GUS1 (glutamate--tRNA ligase) in Candida albicans

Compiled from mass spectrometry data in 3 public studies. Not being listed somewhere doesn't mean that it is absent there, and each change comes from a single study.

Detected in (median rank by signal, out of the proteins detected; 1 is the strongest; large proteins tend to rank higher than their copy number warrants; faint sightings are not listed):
  cultured cells [no. 230 of 3800 (2 studies, 180 to 280)]
  bone marrow-derived macrophages (Mus musculus with Candida albicans) [no. 860 of 9300 (1 study)]

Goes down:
  Lee medium vs YNB minimal medium, in Candida albicans SC5314 cells: 1.7x (n=4)